**HCFC1 – Host cell factor C1, Equus caballus**

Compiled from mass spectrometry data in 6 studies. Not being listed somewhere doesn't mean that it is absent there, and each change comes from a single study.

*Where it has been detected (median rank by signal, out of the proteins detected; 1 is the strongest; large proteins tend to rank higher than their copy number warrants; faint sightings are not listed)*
• endometrium [rank 740 of 2000 (1 study)]
• superficial digital flexor tendon [rank 1400 of 4600 (1 study)]
• common digital extensor tendon [rank 1500 of 3800 (1 study)]
• deep digital flexor tendon [rank 1600 of 3900 (1 study)]
• right atrium [rank 1800 of 3900 (2 studies, 1600 to 2000)]
• myofibroblasts [rank 1600 of 3200 (1 study)]
• right ventricle [rank 2100 of 4600 (1 study)]
• articular cartilage [rank 1800 of 3000 (1 study)]
• left atrium [rank 2000 of 3800 (2 studies, 1800 to 2100)]
• left ventricle [rank 2000 of 3600 (2 studies, 1800 to 2200)]